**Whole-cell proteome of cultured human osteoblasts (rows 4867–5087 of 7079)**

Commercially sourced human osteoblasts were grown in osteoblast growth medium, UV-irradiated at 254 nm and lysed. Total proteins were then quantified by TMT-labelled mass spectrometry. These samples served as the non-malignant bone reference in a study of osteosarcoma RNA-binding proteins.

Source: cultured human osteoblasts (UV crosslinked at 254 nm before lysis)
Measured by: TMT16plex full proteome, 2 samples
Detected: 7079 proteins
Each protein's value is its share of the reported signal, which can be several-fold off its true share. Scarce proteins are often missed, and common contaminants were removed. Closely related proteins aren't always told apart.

ZC3HAV1L (Zinc finger CCCH-type antiviral protein 1-like) [Q96H79]: 25 ppm; SORBS1 (Sorbin and SH3 domain-containing protein 1) [Q9BX66]: 25 ppm; SMARCAL1 (SWI/SNF-related matrix-associated actin-dependent regulator of chromatin subfamily A-like protein 1) [Q9NZC9]: 25 ppm; DLC1 (Rho GTPase-activating protein 7) [Q96QB1]: 25 ppm; BLOC1S1 (Biogenesis of lysosome-related organelles complex 1 subunit 1) [P78537]: 25 ppm; RCC1L (RCC1-like G exchanging factor-like protein) [Q96I51]: 25 ppm; INTS5 (Integrator complex subunit 5) [Q6P9B9]: 25 ppm; ARNT (Aryl hydrocarbon receptor nuclear translocator) [P27540]: 25 ppm; STK26 (Serine/threonine-protein kinase 26) [B4E0Y9]: 25 ppm; SAP30 (Histone deacetylase complex subunit SAP30) [O75446]: 25 ppm; DENND1A (DENN domain-containing protein 1A) [A0A0A0MS49]: 25 ppm; CAND2 (Cullin-associated NEDD8-dissociated protein 2) [O75155]: 25 ppm; MTO1 (5-taurinomethyluridine-[tRNA] synthase subunit MTO1, mitochondrial) [Q9Y2Z2]: 25 ppm; AMOTL2 (Angiomotin-like protein 2) [Q9Y2J4]: 25 ppm; KDM1B (Lysine-specific histone demethylase 1B) [H0Y6H0]: 25 ppm; FADS3 (Fatty acid desaturase 3) [E9PS00]: 25 ppm; THEM6 (Protein THEM6) [Q8WUY1]: 25 ppm.
TRIM4 (E3 ubiquitin-protein ligase TRIM4) [Q9C037]: 25 ppm; BST1 (ADP-ribosyl cyclase/cyclic ADP-ribose hydrolase 2) [A6NC48]: 25 ppm, found in 1 of 2; NUDT12 (Peroxisomal NADH pyrophosphatase NUDT12) [E7EM93]: 25 ppm; NAT1 (Arylamine N-acetyltransferase 1) [F5H5R8]: 25 ppm; CRTC1 (CREB-regulated transcription coactivator 1) [M0QX46]: 25 ppm; UBN1 (Ubinuclein-1) [Q9NPG3]: 25 ppm; TFPI2 (Tissue factor pathway inhibitor 2) [P48307]: 25 ppm; C14orf159 (UPF0317 protein C14orf159, mitochondrial) [H0YB09]: 25 ppm; CYB5R2 (NADH-cytochrome b5 reductase 2) [Q6BCY4]: 25 ppm; CWF19L1 (CWF19-like protein 1) [Q69YN2]: 25 ppm; KNL1 (Outer kinetochore KNL1 complex subunit KNL1) [Q8NG31]: 25 ppm; ZCCHC3 (Zinc finger CCHC domain-containing protein 3) [Q9NUD5]: 25 ppm; CTSS (Cathepsin S) [P25774]: 25 ppm; AAAS (Aladin) [Q9NRG9]: 25 ppm; RBIS (Ribosomal biogenesis factor) [Q8N0T1]: 25 ppm; NARS2 (Asparaginyl-tRNA synthetase) [Q96I59]: 25 ppm; BRAF (Serine/threonine-protein kinase B-raf) [P15056]: 25 ppm.
MOB2 (MOB kinase activator 2) [A0A087WVS8]: 25 ppm; SLC30A5 (Proton-coupled zinc antiporter SLC30A5) [Q8TAD4]: 25 ppm; BCKDHB (2-oxoisovalerate dehydrogenase subunit beta, mitochondrial) [P21953]: 25 ppm; LRRC1 (Leucine-rich repeat-containing protein 1) [Q9BTT6]: 25 ppm; EIF1AD (Probable RNA-binding protein EIF1AD) [E9PLI6]: 25 ppm; UNG (Uracil-DNA glycosylase) [P13051]: 25 ppm; PIGK (GPI-anchor transamidase) [Q92643]: 25 ppm; OMA1 (Metalloendopeptidase OMA1, mitochondrial) [Q96E52]: 25 ppm; SREK1 (Splicing regulatory glutamine/lysine-rich protein 1) [Q8WXA9]: 25 ppm; GRAMD2B (GRAM domain-containing protein 2B) [Q96HH9]: 25 ppm; NECAP1 (Adaptin ear-binding coat-associated protein 1) [Q8NC96]: 25 ppm; NCOA7 (Nuclear receptor coactivator 7) [Q8NI08]: 25 ppm; HGSNAT (Heparan-alpha-glucosaminide N-acetyltransferase) [Q68CP4]: 25 ppm; MED25 (Mediator of RNA polymerase II transcription subunit 25) [A0A087X0Q3]: 25 ppm; EPHA7 (Ephrin type-A receptor 7) [Q15375]: 25 ppm; A0A0B4J2A0 (Sedoheptulokinase): 25 ppm; CLTB (Clathrin light chain B) [P09497]: 25 ppm.
PINX1 (PIN2/TERF1-interacting telomerase inhibitor 1) [Q96BK5]: 25 ppm; ZNF787 (Zinc finger protein 787) [Q6DD87]: 25 ppm; COMMD9 (COMM domain-containing protein 9) [Q9P000]: 25 ppm; SETD2 (Histone-lysine N-methyltransferase SETD2) [Q9BYW2]: 25 ppm; LPGAT1 (Acyl-CoA:lysophosphatidylglycerol acyltransferase 1) [Q92604]: 25 ppm; MED18 (Mediator of RNA polymerase II transcription subunit 18) [Q9BUE0]: 24 ppm; IRF9 (Interferon regulatory factor 9) [H0YMB0]: 24 ppm, found in 1 of 2; TMEM245 (Transmembrane protein 245) [Q9H330]: 24 ppm; SLC34A3 (Sodium-dependent phosphate transport protein 2C) [Q8N130]: 24 ppm; FLYWCH2 (FLYWCH family member 2) [I3L1Y9]: 24 ppm; PLEKHG4 (Puratrophin-1) [Q58EX7]: 24 ppm; DHX40 (Probable ATP-dependent RNA helicase DHX40) [Q8IX18]: 24 ppm; TEAD1 (Transcriptional enhancer factor TEF-1) [P28347]: 24 ppm; WIPF2 (WAS/WASL-interacting protein family member 2) [Q8TF74]: 24 ppm; ZNF800 (Zinc finger protein 800) [Q2TB10]: 24 ppm; NKTR (NK-tumor recognition protein) [A0A087WYW3]: 24 ppm; PPP2R5B (Serine/threonine-protein phosphatase 2A 56 kDa regulatory subunit beta isoform) [Q15173]: 24 ppm.
FBXO6 (F-box only protein 6) [J3KQ72]: 24 ppm; CIZ1 (Cip1-interacting zinc finger protein) [F5H2X7]: 24 ppm; BLOC1S4 (Biogenesis of lysosome-related organelles complex 1 subunit 4) [Q9NUP1]: 24 ppm; MACROD1 (ADP-ribose glycohydrolase MACROD1) [Q9BQ69]: 24 ppm; DHRSX (Polyprenol dehydrogenase) [Q8N5I4]: 24 ppm; TMEM68 (Transmembrane protein 68) [E5RJI9]: 24 ppm; STS (Steryl-sulfatase) [P08842]: 24 ppm; CCDC167 (Coiled-coil domain-containing protein 167) [Q9P0B6]: 24 ppm; SKP2 (S-phase kinase-associated protein 2) [A0A0A0MTL5]: 24 ppm; NSA2 (Ribosome biogenesis protein NSA2 homolog) [O95478]: 24 ppm; MORF4L1 (Mortality factor 4-like protein 1) [B3KTM8]: 24 ppm; KCTD3 (BTB/POZ domain-containing protein KCTD3) [Q9Y597]: 24 ppm; WDR62 (WD repeat-containing protein 62) [O43379]: 24 ppm; NPR2 (Atrial natriuretic peptide receptor 2) [P20594]: 24 ppm; LOXL1 (Lysyl oxidase homolog 1) [Q08397]: 24 ppm; LRWD1 (Leucine-rich repeat and WD repeat-containing protein 1) [Q9UFC0]: 24 ppm; GTF2A2 (Transcription initiation factor IIA subunit 2) [P52657]: 24 ppm.
ATP5J2-PTCD1 (Protein ATP5J2-PTCD1) [G3V325]: 24 ppm; CCNA2 (Cyclin-A2) [P20248]: 24 ppm; STK11IP (Serine/threonine-protein kinase 11-interacting protein) [Q8N1F8]: 24 ppm; E9PLN8 (Vitamin K epoxide reductase domain-containing protein): 24 ppm, found in 1 of 2; PHF10 (PHD finger protein 10) [Q8WUB8]: 24 ppm; NUDT10 (Diphosphoinositol polyphosphate phosphohydrolase 3-alpha) [Q8NFP7]: 24 ppm; MCL1 (Induced myeloid leukemia cell differentiation protein Mcl-1) [Q07820]: 24 ppm; CCDC14 (Coiled-coil domain-containing protein 14) [A0A0A0MR27]: 24 ppm; NSL1 (Kinetochore-associated protein NSL1 homolog) [Q96IY1]: 24 ppm; GTSE1 (G2 and S phase-expressed protein 1) [Q9NYZ3]: 24 ppm; GPATCH4 (G patch domain-containing protein 4) [Q5T3I0]: 24 ppm; NUBPL (Iron-sulfur cluster transfer protein NUBPL) [Q8TB37]: 24 ppm; SENP3 (Sentrin-specific protease 3) [Q9H4L4]: 24 ppm, found in 1 of 2; ALS2 (Alsin) [Q96Q42]: 24 ppm; RCOR2 (REST corepressor 2) [Q8IZ40]: 24 ppm; OBI1 (ORC ubiquitin ligase 1) [Q5W0B1]: 24 ppm; GULP1 (PTB domain-containing engulfment adapter protein 1) [Q9UBP9]: 24 ppm.
POMGNT1 (Protein O-linked-mannose beta-1,2-N-acetylglucosaminyltransferase 1) [Q8WZA1]: 24 ppm; BAG1 (BAG family molecular chaperone regulator 1) [J3QTA2]: 24 ppm; PUS7L (Pseudouridylate synthase PUS7L) [Q9H0K6]: 24 ppm; MED6 (Mediator of RNA polymerase II transcription subunit 6) [A0A087WYL7]: 24 ppm; CPTP (Ceramide-1-phosphate transfer protein) [Q5TA50]: 24 ppm; TAF4 (Transcription initiation factor TFIID subunit 4) [O00268]: 24 ppm; MKLN1 (Muskelin) [C9J7E8]: 24 ppm; CAMK1D (Calcium/calmodulin-dependent protein kinase type 1D) [Q8IU85]: 24 ppm; MGRN1 (E3 ubiquitin-protein ligase MGRN1) [K7EIM7]: 24 ppm; UCK2 (Uridine-cytidine kinase 2) [Q9BZX2]: 24 ppm; NUDCD2 (NudC domain-containing protein 2) [Q8WVJ2]: 24 ppm; ATG12 (Ubiquitin-like protein ATG12) [O94817]: 24 ppm; HMG20B (SWI/SNF-related matrix-associated actin-dependent regulator of chromatin subfamily E member 1-related) [Q9P0W2]: 24 ppm; ZNF451 (E3 SUMO-protein ligase ZNF451) [E9PH99]: 24 ppm; APC (Adenomatous polyposis coli protein) [P25054]: 24 ppm; TFB1M (Dimethyladenosine transferase 1, mitochondrial) [Q8WVM0]: 24 ppm; POLR2E (DNA-directed RNA polymerases I, II, and III subunit RPABC1) [P19388]: 24 ppm.
CTDNEP1 (CTD nuclear envelope phosphatase 1) [I3L1D9]: 24 ppm; PRPS2 (Ribose-phosphate pyrophosphokinase 2) [P11908]: 24 ppm; KTI12 (Protein KTI12 homolog) [Q96EK9]: 24 ppm; ZCCHC9 (Zinc finger CCHC domain-containing protein 9) [Q8N567]: 24 ppm; NME4 (Nucleoside diphosphate kinase) [F2Z2X0]: 24 ppm; RCL1 (RNA 3'-terminal phosphate cyclase-like protein) [Q9Y2P8]: 24 ppm; CISD3 (CDGSH iron-sulfur domain-containing protein 3, mitochondrial) [P0C7P0]: 24 ppm; ZNF318 (Zinc finger protein 318) [Q5VUA4]: 24 ppm; MIEF1 (Mitochondrial dynamics protein MID51) [B0QY95]: 24 ppm; MEN1 (Menin) [E7EN32]: 23 ppm; CDK14 (Cyclin-dependent kinase 14) [O94921]: 23 ppm; RING1 (E3 ubiquitin-protein ligase RING1) [Q06587]: 23 ppm; TMEM63B (CSC1-like protein 2) [E9PNG1]: 23 ppm; UBE2T (Ubiquitin-conjugating enzyme E2 T) [Q9NPD8]: 23 ppm; ACVR1 (Activin receptor type-1) [Q04771]: 23 ppm; GGA2 (ADP-ribosylation factor-binding protein GGA2) [Q9UJY4]: 23 ppm; EPHB4 (Ephrin type-B receptor 4) [P54760]: 23 ppm.
NAF1 (H/ACA ribonucleoprotein complex non-core subunit NAF1) [Q96HR8]: 23 ppm; SGPP1 (Sphingosine-1-phosphate phosphatase 1) [Q9BX95]: 23 ppm; GNA12 (Guanine nucleotide-binding protein subunit alpha-12) [Q03113]: 23 ppm; FAU (40S ribosomal protein S30) [E9PR30]: 23 ppm; SLC30A9 (Proton-coupled zinc antiporter SLC30A9, mitochondrial) [Q6PML9]: 23 ppm; LRRC8C (Volume-regulated anion channel subunit LRRC8C) [Q8TDW0]: 23 ppm; SNUPN (Snurportin-1) [H3BQR0]: 23 ppm; CD55 (Complement decay-accelerating factor) [B1AP13]: 23 ppm; ATP2B2 (Plasma membrane calcium-transporting ATPase 2) [H0Y7S3]: 23 ppm; CHMP6 (Charged multivesicular body protein 6) [I3L4A1]: 23 ppm; SSR3 (Translocon-associated protein subunit gamma) [C9JA28]: 23 ppm; PRTFDC1 (Phosphoribosyltransferase domain-containing protein 1) [Q9NRG1]: 23 ppm; ZC3H13 (Zinc finger CCCH domain-containing protein 13) [Q5T200]: 23 ppm; PRKAG2 (5'-AMP-activated protein kinase subunit gamma-2) [E9PGP6]: 23 ppm; H2AZ1 (Histone H2A.Z) [P0C0S5]: 23 ppm; NFX1 (Transcriptional repressor NF-X1) [Q12986]: 23 ppm; SIGMAR1 (Sigma non-opioid intracellular receptor 1) [Q99720]: 23 ppm.
HAUS5 (HAUS augmin-like complex subunit 5) [O94927]: 23 ppm; MAP3K2 (Mitogen-activated protein kinase kinase kinase 2) [Q9Y2U5]: 23 ppm; PRDM2 (PR domain zinc finger protein 2) [Q13029]: 23 ppm; PTAR1 (Protein prenyltransferase alpha subunit repeat-containing protein 1) [Q7Z6K3]: 23 ppm; FAM118B (Protein FAM118B) [E9PMJ2]: 23 ppm; CCNH (Cyclin-H) [P51946]: 23 ppm; ABCD1 (ATP-binding cassette sub-family D member 1) [P33897]: 23 ppm; SYNGR2 (Synaptogyrin-2) [O43760]: 23 ppm; PUM2 (Pumilio homolog 2) [Q8TB72]: 23 ppm; MAST2 (Microtubule-associated serine/threonine-protein kinase 2) [Q6P0Q8]: 23 ppm; RPL36AL (Ribosomal protein eL42-like) [Q969Q0]: 23 ppm; PFDN4 (Prefoldin subunit 4) [E9PQY2]: 23 ppm; ZFP36L1 (mRNA decay activator protein ZFP36L1) [Q07352]: 23 ppm; TAF2 (Transcription initiation factor TFIID subunit 2) [Q6P1X5]: 23 ppm; EPPK1 (Epiplakin) [A0A075B730]: 23 ppm; LSM2 (U6 snRNA-associated Sm-like protein LSm2) [Q9Y333]: 23 ppm; KDM5C (Lysine-specific demethylase 5C) [P41229]: 23 ppm.
HLCS (Biotin--protein ligase) [P50747]: 23 ppm; PACSIN3 (Protein kinase C and casein kinase substrate in neurons protein 3) [A0A0C4DGG1]: 23 ppm; HPS5 (Hermansky-Pudlak syndrome 5 protein) [G3V159]: 23 ppm; STRBP (Spermatid perinuclear RNA-binding protein) [Q96SI9]: 23 ppm; RNGTT (mRNA-capping enzyme) [O60942]: 23 ppm; SNRPD1 (Small nuclear ribonucleoprotein Sm D1) [P62314]: 23 ppm; IGF1R (Tyrosine-protein kinase receptor) [C9J5X1]: 23 ppm; MT-ATP6 (ATP synthase F(0) complex subunit a) [P00846]: 23 ppm; KRIT1 (Krev interaction trapped protein 1) [O00522]: 23 ppm; LRRC8D (Volume-regulated anion channel subunit LRRC8D) [Q7L1W4]: 23 ppm; TTC17 (Tetratricopeptide repeat protein 17) [Q96AE7]: 23 ppm; CXorf38 (Uncharacterized protein CXorf38) [Q8TB03]: 23 ppm; CTU2 (Cytoplasmic tRNA 2-thiolation protein 2) [H3BSW6]: 23 ppm; C17orf75 (Protein Njmu-R1) [J3KRR1]: 23 ppm; WRAP53 (Telomerase Cajal body protein 1) [E9PMG4]: 23 ppm; CRACR2A (EF-hand calcium-binding domain-containing protein 4B) [Q9BSW2]: 23 ppm; GZF1 (GDNF-inducible zinc finger protein 1) [Q9H116]: 23 ppm.
B3GALT6 (Beta-1,3-galactosyltransferase 6) [Q96L58]: 23 ppm; ACAD8 (Isobutyryl-CoA dehydrogenase, mitochondrial) [Q9UKU7]: 23 ppm; RBCK1 (RanBP-type and C3HC4-type zinc finger-containing protein 1) [Q9BYM8]: 23 ppm; MGAT5 (Alpha-1,6-mannosylglycoprotein 6-beta-N-acetylglucosaminyltransferase A) [Q09328]: 23 ppm; ZNF687 (Zinc finger protein 687) [Q8N1G0]: 23 ppm; PIGO (GPI ethanolamine phosphate transferase 3, catalytic subunit) [Q8TEQ8]: 22 ppm; DVL3 (Segment polarity protein dishevelled homolog DVL-3) [Q92997]: 22 ppm; FAM162A (Protein FAM162A) [F8W7Q4]: 22 ppm; TRMT61A (tRNA (adenine(58)-N(1))-methyltransferase catalytic subunit TRMT61A) [Q96FX7]: 22 ppm; ABLIM3 (Actin-binding LIM protein 3) [A0A0C4DGA7]: 22 ppm; RABEPK (Rab9 effector protein with kelch motifs) [Q7Z6M1]: 22 ppm; HIRA (Protein HIRA) [P54198]: 22 ppm; AMOTL1 (Angiomotin-like protein 1) [Q8IY63]: 22 ppm; GPT2 (Alanine aminotransferase 2) [Q8TD30]: 22 ppm; INPP1 (Inositol polyphosphate 1-phosphatase) [P49441]: 22 ppm; TLE3 (Transducin-like enhancer protein 3) [Q04726]: 22 ppm; ZMYM3 (Zinc finger MYM-type protein 3) [A6NHB5]: 22 ppm.
PISD (Phosphatidylserine decarboxylase proenzyme, mitochondrial) [H0Y7P7]: 22 ppm; SLC5A3 (Sodium/myo-inositol cotransporter) [P53794]: 22 ppm; RNF34 (E3 ubiquitin-protein ligase RNF34) [Q969K3]: 22 ppm; USP38 (Ubiquitin carboxyl-terminal hydrolase 38) [Q8NB14]: 22 ppm; RGS3 (Regulator of G-protein signaling 3) [P49796]: 22 ppm; C17orf80 (Mitochondrial nucleoid associated protein 1) [I3L072]: 22 ppm; LAMTOR1 (Ragulator complex protein LAMTOR1) [Q6IAA8]: 22 ppm; EXOSC4 (Exosome complex component RRP41) [Q9NPD3]: 22 ppm; FIG4 (Polyphosphoinositide phosphatase) [Q92562]: 22 ppm; LUC7L2 (Putative RNA-binding protein Luc7-like 2) [A0A0A6YYJ8]: 22 ppm; CCNYL1 (Cyclin-Y-like protein 1) [Q8N7R7]: 22 ppm; PSME3IP1 (PSME3-interacting protein) [Q9GZU8]: 22 ppm; BCS1L (Mitochondrial chaperone BCS1) [Q9Y276]: 22 ppm; RNF123 (E3 ubiquitin-protein ligase RNF123) [Q5XPI4]: 22 ppm; USP22 (Ubiquitin carboxyl-terminal hydrolase 22) [Q9UPT9]: 22 ppm; ZKSCAN1 (Zinc finger protein with KRAB and SCAN domains 1) [P17029]: 22 ppm; NCDN (Neurochondrin) [Q9UBB6]: 22 ppm.